== Plasma metabolites in human septic shock compared with healthy ambulatory controls ==

Plasma from adults with septic shock was compared with plasma from healthy ambulatory adults. Septic shock is life-threatening circulatory failure caused by a dysregulated host response to infection, and is linked to mitochondrial dysfunction. Polar metabolites were measured by untargeted hydrophilic-interaction liquid chromatography–mass spectrometry.

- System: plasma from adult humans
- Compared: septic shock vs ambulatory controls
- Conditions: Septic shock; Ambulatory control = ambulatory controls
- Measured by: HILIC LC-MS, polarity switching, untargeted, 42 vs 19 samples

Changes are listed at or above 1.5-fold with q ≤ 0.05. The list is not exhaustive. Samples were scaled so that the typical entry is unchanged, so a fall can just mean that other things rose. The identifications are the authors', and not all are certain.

Of 151 compounds tested, 33 were higher and 24 lower in “Septic shock” than in “Ambulatory control”.

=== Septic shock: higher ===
Cystathionine: 6.3x, 41/42 agree; Vanillylmandelic acid: 6.2x, 42/42 agree; 4-Acetamidobutanoic acid: 4.4x, 39/42 agree; 3-(2-Hydroxyphenyl)propanoic acid: 4.3x, 39/42 agree; Kynurenic acid: 4.3x, 39/42 agree; Formiminoglutamic acid: 3.8x, 40/42 agree; Phenylacetic acid: 3.6x, 40/42 agree; N-Acetylputrescine: 3.5x, 42/42 agree.
4-Coumaric acid: 3.5x, 41/42 agree; Pentose: 3.3x, 39/42 agree; 4-Hydroxyphenyllactic acid: 3.2x, 41/42 agree; N-Acetylphenylalanine: 3.1x, 40/42 agree; 2-Hydroxy-4-(methylthio)butanoic acid: 2.9x, 42/42 agree; 3-Aminosalicylic acid or 3-Hydroxyanthranilic acid: 2.6x, 37/42 agree; N-Acetylcysteine: 2.6x, 34/42 agree; Gluconic acid: 2.5x, 37/42 agree.
Erythritol: 2.3x, 38/42 agree; Riboflavin: 2.3x, 32/42 agree; Indole-3-acetamide: 2.1x, 37/42 agree; Cortisol: 2.1x, 32/42 agree; N-Methyl-2-pyridone-5-carboxamide: 2x, 36/42 agree; 3-Ureidopropionic acid: 2x, 39/42 agree; N-Acetylmethionine: 1.9x, 36/42 agree; Ribitol or Xylitol or Arabitol: 1.9x, 37/42 agree.
N-Acetylalanine: 1.8x, 41/42 agree; 5-Methylcytosine: 1.8x, 37/42 agree; Biotin: 1.8x, 31/42 agree; N-Formylmethionine: 1.7x, 38/42 agree; O-Acetylserine or N-Acetylserine: 1.7x, 41/42 agree; 2-Hydroxybutyric acid: 1.7x, 38/42 agree; 1-Aminocyclopropanecarboxylic acid: 1.6x, 39/42 agree; Hydroxyindoleacetic acid: 1.6x, 37/42 agree.
N6,N6,N6-Trimethyllysine: 1.5x, 37/42 agree.

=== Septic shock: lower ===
Uridine or Pseudouridine: 5.7x, 42/42 agree; Paraxanthine or Theophylline or Theobromine: 5.6x, 34/42 agree; Theophylline or Paraxanthine or Theobromine: 4.6x, 33/42 agree; Hydroxypyridine: 4.5x, 35/42 agree; Pyrrole-2-carboxylic acid: 3.9x, 41/42 agree; Uridine: 3.5x, 40/42 agree; Glyoxylic acid: 3.2x, 35/42 agree; Nicotinamide: 3.2x, 38/42 agree; Chenodeoxycholic acid or Deoxycholic acid: 3.1x, 37/42 agree; Phosphorylcholine: 2.9x, 39/42 agree; Trigonelline: 2.8x, 32/42 agree; Pipecolic acid: 2.4x, 39/42 agree; Tryptophan: 2.4x, 41/42 agree; Serine: 2.2x, 41/42 agree; 3-Methyl-2-oxovaleric acid or 4-Methyl-2-oxovaleric acid: 2.1x, 36/42 agree; Citrulline: 2x, 36/42 agree; Arginine: 2x, 40/42 agree; N-Methylaspartic acid or Glutamic acid: 1.9x, 38/42 agree; Valine: 1.8x, 40/42 agree; Threonine or Allothreonine or Homoserine: 1.8x, 41/42 agree; Taurine: 1.7x, 37/42 agree; Lysine: 1.7x, 36/42 agree; CAR 12:0: 1.7x, 34/42 agree; Sarcosine: 1.6x, 37/42 agree.

Tryptophan falls while kynurenic acid rises, consistent with activation of the kynurenine pathway in inflammation, and N-formylmethionine is higher. Caffeine metabolites and trigonelline, which come from coffee, are lower, reflecting diet in hospital rather than sepsis itself. Patients with cardiogenic shock or bacteremia show part of the same pattern, so many differences reflect acute illness and hospital care in general, and vanillylmandelic acid may also rise from catecholamine infusion.